== Heat shock protein 90-5, chloroplastic (HSP90-5), Arabidopsis thaliana [Q9SIF2] ==

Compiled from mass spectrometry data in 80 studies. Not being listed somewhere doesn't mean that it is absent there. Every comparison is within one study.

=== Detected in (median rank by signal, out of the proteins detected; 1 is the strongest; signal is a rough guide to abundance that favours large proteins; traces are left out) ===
  cell suspension culture [rank 66 of 4800 (1 study)]
  whole plant [rank 130 of 4600 (5 studies, 50 to 740)]
  cultured cells [rank 130 of 3500 (3 studies, 14 to 1900)]
  leaf epidermis [rank 130 of 3700 (1 study)]
  seedling [rank 190 of 3800 (20 studies, middle half 84 to 260)]
  rosette [rank 160 of 2500 (5 studies, 100 to 700)]
  leaf epidermis (Arabidopsis thaliana with Fusarium graminearum) [rank 200 of 3600 (1 study)]
  embryo [rank 160 of 1900 (1 study)]
  leaf [rank 200 of 2100 (17 studies, middle half 110 to 340)]
  shoot [rank 310 of 4400 (5 studies, 120 to 440)]
  seedling (Arabidopsis thaliana with Actinacidiphila cocklensis) [rank 260 of 2400 (1 study)]
  seedling (Arabidopsis thaliana with Actinacidiphila bryophytorum) [rank 290 of 2400 (1 study)]
  root [rank 590 of 5700 (6 studies, 470 to 1100)]
  mature pollen [rank 490 of 3700 (1 study)]
  seed [rank 910 of 4600 (2 studies, 760 to 1100)]
  dry seed [rank 1700 of 2800 (1 study)]

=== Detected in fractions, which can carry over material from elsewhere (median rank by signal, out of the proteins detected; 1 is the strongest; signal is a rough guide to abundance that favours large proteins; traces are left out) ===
  cotyledon, soluble fraction [rank 20 of 1800 (1 study)]
  leaf, ammonium sulfate fraction [rank 34 of 1300 (1 study)]
  cell suspension culture, soluble fraction [rank 96 of 6000 (1 study)]
  leaf, chloroplasts [rank 78 of 1400 (1 study)]
  leaf nuclei, nuclear extract [rank 250 of 1600 (1 study)]
  leaf, cell wall [rank 400 of 2300 (1 study)]
  inflorescence, nuclei-enriched extract [rank 520 of 3200 (1 study)]
  leaf, membranes [rank 440 of 2000 (2 studies, 260 to 620)]
  leaf, apoplastic fluid [rank 380 of 1300 (1 study)]
  hypocotyl, cytosol [rank 570 of 2900 (1 study)]
  chloroplasts [rank 780 of 3700 (1 study)]
  shoot, thylakoids [rank 700 of 2600 (1 study)]
  seed, monosomes [rank 1600 of 6300 (1 study)]
  seed, polysomes [rank 1900 of 6400 (1 study)]

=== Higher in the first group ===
  leaves of 28-day-old Arabidopsis thaliana plants | pNHP1 line vs wild type | 2.8x (n=3)
  leaves of 28-day-old Arabidopsis thaliana plants | pNHP2 line vs wild type | 2.1x (n=3)
  seeds of Arabidopsis thaliana Col-0 | 26 h vs 6 h after imbibition | 3.7x (n=3)
  seeds of Arabidopsis thaliana Col-0 | 48 h vs 26 h after imbibition | 2.2x (n=3)
  seeds of Arabidopsis thaliana accession Col-0 | imbibed (48 h) vs after-ripened seeds, monosomal fraction | 4.8x (n=3)
  seeds of Arabidopsis thaliana accession Col-0 | imbibed (48 h) vs freshly harvested seeds, polysomal fraction | 4.8x (n=3)
  seedlings of Arabidopsis thaliana Col-0 | clpc1 mutant vs wild type | 1.9x (n=3)
  seedlings of Arabidopsis thaliana Col-0 | gun1-101 clpc1 double mutant (20 days) vs wild type (11 days) | 2.1x (n=3)
  whole seedlings of Arabidopsis thaliana Col-0 grown 3 days in the dark | 24 h white light vs 0 h (etiolated) | 2.5x (n=3)
  whole seedlings of Arabidopsis thaliana Col-0 grown 3 days in the dark | 48 h white light vs 0 h (etiolated) | 2.8x (n=3)
  whole seedlings of Arabidopsis thaliana Col-0 grown 3 days in the dark | 72 h white light vs 0 h (etiolated) | 2.7x (n=3)
  whole seedlings of Arabidopsis thaliana Col-0 grown 3 days in the dark | 96 h white light vs 0 h (etiolated) | 2.8x (n=3)
  shoots of Arabidopsis thaliana seedlings | 48 h phosphate resupply vs continued phosphate starvation | 1.6x (n=4)

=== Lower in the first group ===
  Arabidopsis thaliana Col-0 plants | nitrogen starvation vs control with nitrogen | 2.4x (n=4)
  Arabidopsis thaliana plants | carbon starvation vs control with carbon, in atg5 knockout | 1.7x (n=4)
  Arabidopsis thaliana plants | nitrogen starvation vs control with nitrogen, in atg5 knockout | 3.9x (n=4)
  Arabidopsis thaliana plants | carbon starvation vs control with carbon, in atg7 knockout | 1.7x (n=4); this study has 3 more such comparisons

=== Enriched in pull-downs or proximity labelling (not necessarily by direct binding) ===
  GFP-trap pull-downs from rosette leaves of Arabidopsis thaliana 6 h after Pf0-1 avrRps4 infiltration | SAG101-YFP pull-down vs YFP alone | 2.1x (n=4)
  anti-GFP pull-downs from 7-day-old Arabidopsis thaliana seedlings expressing AP-3β-GFP vs anti-GFP pull-downs from 7-day-old Arabidopsis thaliana seedlings expressing GFP | AP-3β-GFP pull-down vs GFP alone | quantified only in AP-3β-GFP (n=2)
  anti-GFP pull-downs from three-week-old Arabidopsis thaliana plants | SWP73B-YFP pull-down vs YFP-only control | 2.9x (n=6)
  anti-GFP pull-downs from three-week-old Arabidopsis thaliana plants | SWP73A-YFP pull-down vs YFP-only control | 2.3x (n=6)
  streptavidin pull-downs of biotinylated proteins from Arabidopsis thaliana seedlings | Turbo-FMT pull-down vs Turbo-YFP pull-down | 4.7x (n=3)
  anti-GFP pull-downs from 3-week-old Arabidopsis thaliana plants | AtMC3-GFP pull-down vs wild-type (no GFP) pull-down, both well-watered | 14x (n=4)

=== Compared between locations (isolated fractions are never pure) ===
  Arabidopsis thaliana | purified trichomes vs trichome-depleted leaf | 4.1x lower (n=4)